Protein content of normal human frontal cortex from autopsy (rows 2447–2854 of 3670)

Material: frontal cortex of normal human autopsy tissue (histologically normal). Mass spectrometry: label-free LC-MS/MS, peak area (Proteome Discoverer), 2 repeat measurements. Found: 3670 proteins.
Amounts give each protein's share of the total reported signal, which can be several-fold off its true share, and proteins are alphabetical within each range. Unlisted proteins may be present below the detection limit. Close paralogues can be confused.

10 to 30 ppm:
ADAM10 (Disintegrin and metalloproteinase domain-containing protein 10)
ADISSP (Adipose-secreted signaling protein)
APRT (Adenine phosphoribosyltransferase)
ARHGEF4 (Rho guanine nucleotide exchange factor 4)
ARHGEF9 (Rho guanine nucleotide exchange factor 9)
ATL3 (Atlastin-3)
BABAM2 (BRISC and BRCA1-A complex member 2)
BCL2L13 (Bcl-2-like protein 13)
BCLAF1 (Bcl-2-associated transcription factor 1)
BPHL (Serine hydrolase BPHL)
BPNT1 (3'(2'),5'-bisphosphate nucleotidase 1)
BRAF (Serine/threonine-protein kinase B-raf)
CAMSAP3 (Calmodulin-regulated spectrin-associated protein 3)
CDC42EP4 (Cdc42 effector protein 4)
CNKSR2 (Connector enhancer of kinase suppressor of ras 2)
COMMD3 (COMM domain-containing protein 3)
COPG2 (Coatomer subunit gamma-2)
CPM (Carboxypeptidase M)
CRACDL (CRACD-like protein)
CWC27 (Spliceosome-associated protein CWC27 homolog)
CYB5R2 (NADH-cytochrome b5 reductase 2)
DENND10 (DENN domain-containing protein 10)
DERA (Deoxyribose-phosphate aldolase)
DFFA (DNA fragmentation factor subunit alpha)
DSP (Desmoplakin)
EARS2 (Nondiscriminating glutamyl-tRNA synthetase EARS2, mitochondrial)
ECPAS (Proteasome adapter and scaffold protein ECM29)
EIF2B5 (Translation initiation factor eIF2B subunit epsilon)
EIF3L (Eukaryotic translation initiation factor 3 subunit L)
EIF4B (Eukaryotic translation initiation factor 4B)
EMC2 (ER membrane protein complex subunit 2)
ENAH (Protein enabled homolog)
ERAP1 (Endoplasmic reticulum aminopeptidase 1)
EXOC7 (Exocyst complex component 7)
FAM171A1 (Protein FAM171A1)
FBL (rRNA 2'-O-methyltransferase fibrillarin)
FBLL1 (RNA 2'-O-methyltransferase FBLL1)
FBXL16 (F-box/LRR-repeat protein 16)
FBXL18 (F-box/LRR-repeat protein 18)
FKBP1A (Peptidyl-prolyl cis-trans isomerase FKBP1A)
FRRS1L (DOMON domain-containing protein FRRS1L)
GABRA3 (Gamma-aminobutyric acid receptor subunit alpha-3)
GABRB2 (Gamma-aminobutyric acid receptor subunit beta-2)
GABRB3 (Gamma-aminobutyric acid receptor subunit beta-3)
GBA2 (Non-lysosomal glucosylceramidase)
HDGFL3 (Hepatoma-derived growth factor-related protein 3)
ITGAV (Integrin alpha-V)
KLK6 (Kallikrein-6)
KRT9 (Keratin, type I cytoskeletal 9)
LAMP2 (Lysosome-associated membrane glycoprotein 2)
LARP1 (La-related protein 1)
LNPK (Endoplasmic reticulum junction formation protein lunapark)
MAP6D1 (MAP6 domain-containing protein 1)
MARK2 (Serine/threonine-protein kinase MARK2)
MCCC1 (Methylcrotonoyl-CoA carboxylase subunit alpha, mitochondrial)
MCRIP1 (Mapk-regulated corepressor-interacting protein 1)
MICAL3 ([F-actin]-monooxygenase MICAL3)
MOB1B (MOB kinase activator 1B)
MOB4 (MOB-like protein phocein)
MRPL4 (Large ribosomal subunit protein uL4m)
MSRB2 (Methionine-R-sulfoxide reductase B2, mitochondrial)
MTMR1 (Phosphatidylinositol-3-phosphate phosphatase MTMR1)
NDUFAF5 (Arginine-hydroxylase NDUFAF5, mitochondrial)
NLN (Neurolysin, mitochondrial)
NQO1 (NAD(P)H dehydrogenase [quinone] 1)
NUDT16 (U8 snoRNA-decapping enzyme)
NUMB (Protein numb homolog)
PDE6D (Retinal rod rhodopsin-sensitive cGMP 3',5'-cyclic phosphodiesterase subunit delta)
PDLIM5 (PDZ and LIM domain protein 5)
PLCG1 (1-phosphatidylinositol 4,5-bisphosphate phosphodiesterase gamma-1)
PMPCB (Mitochondrial-processing peptidase subunit beta)
PSMD5 (26S proteasome non-ATPase regulatory subunit 5)
PTPRN (Receptor-type tyrosine-protein phosphatase-like N)
PTPRN2 (Receptor-type tyrosine-protein phosphatase N2)
RABL6 (Rab-like protein 6)
RPS28 (Small ribosomal subunit protein eS28)
RYR1 (Ryanodine receptor 1)
SCYL1 (N-terminal kinase-like protein)
SERPINI1 (Neuroserpin)
SMYD5 (Protein-lysine N-trimethyltransferase SMYD5)
SNRNP70 (U1 small nuclear ribonucleoprotein 70 kDa)
SORL1 (Sortilin-related receptor)
SPATA13 (Spermatogenesis-associated protein 13)
SRM (Spermidine synthase)
SRR (Serine racemase)
STAMBP (STAM-binding protein)
STEAP2 (Metalloreductase STEAP2)
STOML3 (Stomatin-like protein 3)
TBC1D15 (TBC1 domain family member 15)
TBC1D24 (TBC1 domain family member 24)
TBC1D4 (TBC1 domain family member 4)
THNSL1 (Threonine synthase-like 1)
TM9SF2 (Transmembrane 9 superfamily member 2)
TPP2 (Tripeptidyl-peptidase 2)
TSC22D2 (TSC22 domain family protein 2)
TTC9C (Tetratricopeptide repeat protein 9C)
TUSC2 (Tumor suppressor candidate 2)
UCHL5 (Ubiquitin carboxyl-terminal hydrolase isozyme L5)
UFD1 (Ubiquitin recognition factor in ER-associated degradation protein 1)
VGF (Neurosecretory protein VGF)
VPS11 (Vacuolar protein sorting-associated protein 11 homolog)
VPS26C (Vacuolar protein sorting-associated protein 26C)
WDFY1 (WD repeat and FYVE domain-containing protein 1)
WFS1 (Wolframin)
ZYG11B (Protein zyg-11 homolog B)

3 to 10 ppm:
ABCA2 (ATP-binding cassette sub-family A member 2)
ABHD12 (Lysophosphatidylserine lipase ABHD12)
ABHD14B (Putative protein-lysine deacylase ABHD14B)
ACACB (Acetyl-CoA carboxylase 2)
ACADS (Short-chain specific acyl-CoA dehydrogenase, mitochondrial)
ACSBG1 (Long-chain-fatty-acid--CoA ligase ACSBG1)
ADGRG1 (Adhesion G-protein coupled receptor G1)
ADGRL1 (Adhesion G protein-coupled receptor L1)
AGPAT3 (1-acyl-sn-glycerol-3-phosphate acyltransferase gamma)
AGPS (Alkyldihydroxyacetonephosphate synthase, peroxisomal)
AGTPBP1 (Cytosolic carboxypeptidase 1)
AIFM3 (Apoptosis-inducing factor 3)
ANKRD17 (Ankyrin repeat domain-containing protein 17)
APBA1 (Amyloid-beta A4 precursor protein-binding family A member 1)
APLP2 (Amyloid beta precursor like protein 2)
ARFGEF3 (Brefeldin A-inhibited guanine nucleotide-exchange protein 3)
ARHGAP21 (Rho GTPase-activating protein 21)
ARHGAP44 (Rho GTPase-activating protein 44)
ARHGEF6 (Rho guanine nucleotide exchange factor 6)
ARL1 (ADP-ribosylation factor-like protein 1)
ARMC10 (Armadillo repeat-containing protein 10)
ARPC1B (Actin-related protein 2/3 complex subunit 1B)
ARPP19 (cAMP-regulated phosphoprotein 19)
ASPSCR1 (Tether containing UBX domain for GLUT4)
ATAD1 (Outer mitochondrial transmembrane helix translocase)
ATG2B (Autophagy-related protein 2 homolog B)
ATG9A (Autophagy-related protein 9A)
ATP9A (Probable phospholipid-transporting ATPase IIA)
BCAP29 (B-cell receptor-associated protein 29)
BOLA2 (BolA-like protein 2)
C12orf57 (Protein C10)
C1orf198 (Uncharacterized protein C1orf198)
C2CD4C (C2 calcium-dependent domain-containing protein 4C)
CABP1 (Calcium-binding protein 1)
CACNG8 (Voltage-dependent calcium channel gamma-8 subunit)
CALML3 (Calmodulin-like protein 3)
CAND2 (Cullin-associated NEDD8-dissociated protein 2)
CBSL (Cystathionine beta-synthase-like protein)
CBX1 (Chromobox protein homolog 1)
CCDC124 (Coiled-coil domain-containing protein 124)
CCDC47 (PAT complex subunit CCDC47)
CCDC90B (Coiled-coil domain-containing protein 90B, mitochondrial)
CD14 (Monocyte differentiation antigen CD14)
CELF2 (CUGBP Elav-like family member 2)
CERS1 (Ceramide synthase 1)
CHCHD4 (Mitochondrial intermembrane space import and assembly protein 40)
CKAP4 (Cytoskeleton-associated protein 4)
CLIP1 (CAP-Gly domain-containing linker protein 1)
CLSTN3 (Calsyntenin-3)
CMPK2 (UMP-CMP kinase 2, mitochondrial)
COL1A1 (Collagen alpha-1(I) chain)
COL24A1 (Collagen alpha-1(XXIV) chain)
COMMD9 (COMM domain-containing protein 9)
COQ8A (Atypical kinase COQ8A, mitochondrial)
CPQ (Carboxypeptidase Q)
CRYZL1 (Quinone oxidoreductase-like protein 1)
CTNND1 (Catenin delta-1)
CTPS1 (CTP synthase 1)
CUL4A (Cullin-4A)
DAAM2 (Disheveled-associated activator of morphogenesis 2)
DAB2IP (Disabled homolog 2-interacting protein)
DDHD2 (Triacylglycerol hydrolase DDHD2)
DDX19A (ATP-dependent RNA helicase DDX19A)
DDX19B (ATP-dependent RNA helicase DDX19B)
DGKZ (Diacylglycerol kinase zeta)
DHX30 (ATP-dependent RNA helicase DHX30)
DIAPH1 (Protein diaphanous homolog 1)
DNA2 (DNA replication ATP-dependent helicase/nuclease DNA2)
DNAJA4 (DnaJ homolog subfamily A member 4)
DNAJB11 (DnaJ homolog subfamily B member 11)
DOCK3 (Dedicator of cytokinesis protein 3)
DPP9 (Dipeptidyl peptidase 9)
ECHDC1 (Ethylmalonyl-CoA decarboxylase)
ECI2 (Enoyl-CoA delta isomerase 2)
EDC4 (Enhancer of mRNA-decapping protein 4)
EFR3B (Protein EFR3 homolog B)
EIF2AK2 (Interferon-induced, double-stranded RNA-activated protein kinase)
EIF2S2 (Eukaryotic translation initiation factor 2 subunit 2)
EIF3B (Eukaryotic translation initiation factor 3 subunit B)
EIF3I (Eukaryotic translation initiation factor 3 subunit I)
EPHA3 (Ephrin type-A receptor 3)
EPHX2 (Bifunctional epoxide hydrolase 2)
ERMP1 (Endoplasmic reticulum metallopeptidase 1)
EVL (Ena/VASP-like protein)
EXOC3 (Exocyst complex component 3)
EXOG (Nuclease EXOG, mitochondrial)
F2 (Prothrombin)
F8A1 (40-kDa huntingtin-associated protein)
FABP7 (Fatty acid-binding protein, brain)
FAIM2 (Protein lifeguard 2)
FAM120A (Constitutive coactivator of PPAR-gamma-like protein 1)
FAM171A2 (Protein FAM171A2)
FAM177A1 (Protein FAM177A1)
FAM81A (Protein FAM81A)
FDX2 (Ferredoxin-2, mitochondrial)
FMC1 (Protein FMC1 homolog)
GABBR2 (Gamma-aminobutyric acid type B receptor subunit 2)
GABRA2 (Gamma-aminobutyric acid receptor subunit alpha-2)
GABRA5 (Gamma-aminobutyric acid receptor subunit alpha-5)
GABRB1 (Gamma-aminobutyric acid receptor subunit beta-1)
GAD1 (Glutamate decarboxylase 1)
GAD2 (Glutamate decarboxylase 2)
GALC (Galactocerebrosidase)
GALM (Galactose mutarotase)
GART (Trifunctional purine biosynthetic protein adenosine-3)
GBE1 (1,4-alpha-glucan-branching enzyme)
GFUS (GDP-L-fucose synthase)
GGA3 (ADP-ribosylation factor-binding protein GGA3)
GLYR1 (Cytokine-like nuclear factor N-PAC)
GRIN1 (Glutamate receptor ionotropic, NMDA 1)
GRM5 (Metabotropic glutamate receptor 5)
HECTD3 (E3 ubiquitin-protein ligase HECTD3)
HECTD4 (Probable E3 ubiquitin-protein ligase HECTD4)
HEXB (Beta-hexosaminidase subunit beta)
HIP1 (Huntingtin-interacting protein 1)
HIP1R (Huntingtin-interacting protein 1-related protein)
HLA-B (HLA class I histocompatibility antigen, B alpha chain)
HMGCS1 (Hydroxymethylglutaryl-CoA synthase, cytoplasmic)
HNMT (Histamine N-methyltransferase)
HSD17B8 ((3R)-3-hydroxyacyl-CoA dehydrogenase)
HSDL1 (Inactive hydroxysteroid dehydrogenase-like protein 1)
HSPA12B (Heat shock 70 kDa protein 12B)
IDI1 (Isopentenyl-diphosphate Delta-isomerase 1)
IGBP1 (Immunoglobulin-binding protein 1)
IGSF9B (Protein turtle homolog B)
IST1 (IST1 homolog)
ITGA2 (Integrin alpha-2)
ITGB4 (Integrin beta-4)
ITPK1 (Inositol-tetrakisphosphate 1-kinase)
JAM2 (Junctional adhesion molecule B)
KCNAB1 (Voltage-gated potassium channel subunit beta-1)
KIAA1549L (UPF0606 protein KIAA1549L)
KPNA1 (Importin subunit alpha-5)
KPNA6 (Importin subunit alpha-7)
KRT25 (Keratin, type I cytoskeletal 25)
L3HYPDH (Trans-3-hydroxy-L-proline dehydratase)
LACTB2 (Endoribonuclease LACTB2)
LIPA (Lysosomal acid lipase/cholesteryl ester hydrolase)
LSM14B (Protein LSM14 homolog B)
LUC7L (Putative RNA-binding protein Luc7-like 1)
LUZP1 (Leucine zipper protein 1)
LYSMD1 (LysM and putative peptidoglycan-binding domain-containing protein 1)
MACROD2 (ADP-ribose glycohydrolase MACROD2)
MAGI2 (Membrane-associated guanylate kinase, WW and PDZ domain-containing protein 2)
MAN2C1 (Alpha-mannosidase 2C1)
MARCHF5 (E3 ubiquitin-protein ligase MARCHF5)
MARK1 (Serine/threonine-protein kinase MARK1)
MARK3 (MAP/microtubule affinity-regulating kinase 3)
MCU (Calcium uniporter protein, mitochondrial)
MDC1 (Mediator of DNA damage checkpoint protein 1)
ME1 (NADP-dependent malic enzyme)
METTL26 (Methyltransferase-like 26)
MFF (Mitochondrial fission factor)
MOGS (Mannosyl-oligosaccharide glucosidase)
MON2 (Protein MON2 homolog)
MRTFB (Myocardin-related transcription factor B)
MSMO1 (Methylsterol monooxygenase 1)
MTMR12 (Myotubularin-related protein 12)
MYEF2 (Myelin expression factor 2)
MYO6 (Unconventional myosin-VI)
NAA15 (N-alpha-acetyltransferase 15, NatA auxiliary subunit)
NCK2 (Cytoplasmic protein NCK2)
NFU1 (NFU1 iron-sulfur cluster scaffold homolog, mitochondrial)
NME3 (Nucleoside diphosphate kinase 3)
NUMA1 (Nuclear mitotic apparatus protein 1)
OCIAD1 (OCIA domain-containing protein 1)
OSBPL9 (Oxysterol-binding protein-related protein 9)
P2RX7 (P2X purinoceptor 7)
PAIP1 (Polyadenylate-binding protein-interacting protein 1)
PDE1C (Dual specificity calcium/calmodulin-dependent 3',5'-cyclic nucleotide phosphodiesterase 1C)
PDE4D (3',5'-cyclic-AMP phosphodiesterase 4D)
PDPR (Pyruvate dehydrogenase phosphatase regulatory subunit, mitochondrial)
PEX14 (Peroxisomal membrane protein PEX14)
PGBD5 (PiggyBac transposable element-derived protein 5)
PGM3 (Phosphoacetylglucosamine mutase)
PHF5A (PHD finger-like domain-containing protein 5A)
PIGS (GPI-anchor transamidase component PIGS)
PIGT (GPI-anchor transamidase component PIGT)
PIK3R4 (Phosphoinositide 3-kinase regulatory subunit 4)
PKP4 (Plakophilin-4)
PLBD2 (Putative phospholipase B-like 2)
PLCL2 (Inactive phospholipase C-like protein 2)
PLEKHA1 (Pleckstrin homology domain-containing family A member 1)
PMM1 (Phosphomannomutase 1)
PMVK (Phosphomevalonate kinase)
PNMA8B (Paraneoplastic antigen-like protein 8B)
POLDIP2 (Polymerase delta-interacting protein 2)
PPM1E (Protein phosphatase 1E)
PRKAB1 (5'-AMP-activated protein kinase subunit beta-1)
PRKAB2 (5'-AMP-activated protein kinase subunit beta-2)
PRKCD (Protein kinase C delta type)
PRODH (Proline dehydrogenase 1, mitochondrial)
PRPF19 (Pre-mRNA-processing factor 19)
PRRT3 (Proline-rich transmembrane protein 3)
PSMC4 (26S proteasome regulatory subunit 6B)
PTMA (Prothymosin alpha)
PTN (Pleiotrophin)
PTPRA (Receptor-type tyrosine-protein phosphatase alpha)
QNG1 (Queuosine 5'-phosphate N-glycosylase/hydrolase)
RABGAP1 (Rab GTPase-activating protein 1)
RANBP9 (Ran-binding protein 9)
RASAL1 (RasGAP-activating-like protein 1)
RASAL2 (Ras GTPase-activating protein nGAP)
REPS1 (RalBP1-associated Eps domain-containing protein 1)
RIC8B (Chaperone Ric-8B)
RIMS3 (Regulating synaptic membrane exocytosis protein 3)
RO60 (RNA-binding protein RO60)
RPS15 (Small ribosomal subunit protein uS19)
RRAS (Ras-related protein R-Ras)
RRBP1 (Ribosome-binding protein 1)
RTN4RL2 (Reticulon-4 receptor-like 2)
SAR1A (Small COPII coat GTPase SAR1A)
SCYL2 (SCY1-like protein 2)
SEC23B (Protein transport protein Sec23B)
SEC24A (Protein transport protein Sec24A)
SEC24B (Protein transport protein Sec24B)
SERINC1 (Serine incorporator 1)
SERPINB9 (Serpin B9)
SERPINH1 (Serpin H1)
SETD7 (Histone-lysine N-methyltransferase SETD7)
SF3A3 (Splicing factor 3A subunit 3)
SGSM1 (Small G protein signaling modulator 1)
SKIC3 (Superkiller complex protein 3)
SLC25A23 (Mitochondrial adenyl nucleotide antiporter SLC25A23)
SLC25A25 (Mitochondrial adenyl nucleotide antiporter SLC25A25)
SLC27A4 (Long-chain fatty acid transport protein 4)
SLC4A10 (Sodium-driven chloride bicarbonate exchanger)
SLC4A8 (Electroneutral sodium bicarbonate exchanger 1)
SLC8A1 (Sodium/calcium exchanger 1)
SLIRP (SRA stem-loop-interacting RNA-binding protein, mitochondrial)
SMAD3 (Mothers against decapentaplegic homolog 3)
SMAD5 (Mothers against decapentaplegic homolog 5)
SMAP2 (Stromal membrane-associated protein 2)
SMARCC1 (SWI/SNF complex subunit SMARCC1)
SMARCC2 (SWI/SNF complex subunit SMARCC2)
SNRPA1 (U2 small nuclear ribonucleoprotein A')
SNTB2 (Beta-2-syntrophin)
SP100 (Nuclear autoantigen Sp-100)
SPAG9 (C-Jun-amino-terminal kinase-interacting protein 4)
SPAST (Spastin)
SPOCD1 (SPOC domain-containing protein 1)
SPOCK1 (Testican-1)
SRP72 (Signal recognition particle subunit SRP72)
SRPRB (Signal recognition particle receptor subunit beta)
SRRT (Serrate RNA effector molecule homolog)
SRXN1 (Sulfiredoxin-1)
SSB (Lupus La protein)
STAU1 (Double-stranded RNA-binding protein Staufen homolog 1)
STK24 (Serine/threonine-protein kinase 24)
STK26 (Serine/threonine-protein kinase 26)
STOM (Stomatin)
STRN4 (Striatin-4)
STX4 (Syntaxin-4)
SUGP2 (SURP and G-patch domain-containing protein 2)
SYAP1 (Synapse-associated protein 1)
SYNM (Synemin)
TACC1 (Transforming acidic coiled-coil-containing protein 1)
TACO1 (Translational activator of cytochrome c oxidase 1)
TARS3 (Threonine--tRNA ligase 2, cytoplasmic)
TBC1D13 (TBC1 domain family member 13)
TBC1D9B (TBC1 domain family member 9B)
TBCC (Tubulin-specific chaperone C)
TCF25 (Ribosome quality control complex subunit TCF25)
THEM6 (Protein THEM6)
TJP1 (Tight junction protein 1)
TMED10 (Transmembrane emp24 domain-containing protein 10)
TMED4 (Transmembrane emp24 domain-containing protein 4)
TMED9 (Transmembrane emp24 domain-containing protein 9)
TMEM205 (Transmembrane protein 205)
TMEM33 (Transmembrane protein 33)
TMEM43 (Transmembrane protein 43)
TMEM65 (Transmembrane protein 65)
TMX2 (Thioredoxin-related transmembrane protein 2)
TNPO3 (Transportin-3)
TOP2A (DNA topoisomerase 2-alpha)
TP53RK (EKC/KEOPS complex subunit TP53RK)
TPD52L1 (Tumor protein D53)
TRA2B (Transformer-2 protein homolog beta)
TRAPPC10 (Trafficking protein particle complex subunit 10)
TRNT1 (CCA tRNA nucleotidyltransferase 1, mitochondrial)
TSPAN15 (Tetraspanin-15)
UBE2Z (Ubiquitin-conjugating enzyme E2 Z)
UBXN4 (UBX domain-containing protein 4)
UCHL3 (Ubiquitin carboxyl-terminal hydrolase isozyme L3)
UFL1 (E3 UFM1-protein ligase 1)
USP15 (Ubiquitin carboxyl-terminal hydrolase 15)
VCPIP1 (Deubiquitinating protein VCPIP1)
VPS13A (Intermembrane lipid transfer protein VPS13A)
VPS16 (Vacuolar protein sorting-associated protein 16 homolog)
VPS18 (Vacuolar protein sorting-associated protein 18 homolog)
VPS50 (Syndetin)
VWA8 (von Willebrand factor A domain-containing protein 8)
VWF (von Willebrand factor)
WASHC5 (WASH complex subunit 5)
WDR33 (pre-mRNA 3' end processing protein WDR33)
WDR41 (WD repeat-containing protein 41)
WDR82 (WD repeat-containing protein 82)
WIPF2 (WAS/WASL-interacting protein family member 2)
WNK1 (Serine/threonine-protein kinase WNK1)
ZC2HC1A (Zinc finger C2HC domain-containing protein 1A)
ZNF224 (Zinc finger protein 224)
ZNF428 (Zinc finger protein 428)
ZYX (Zyxin)